rna-14 – mRNA 3'-end-processing protein rna-14, Neurospora crassa [Q7S1Y0]

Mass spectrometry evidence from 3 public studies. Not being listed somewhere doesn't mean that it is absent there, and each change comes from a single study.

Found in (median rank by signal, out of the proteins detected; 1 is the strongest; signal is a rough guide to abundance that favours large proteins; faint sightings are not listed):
  conidia | no. 330 of 3600 (1 study)
  mycelium | no. 590 of 3600 (1 study)
  cultured cells | no. 1500 of 3200 (2 studies, 1500 to 1600)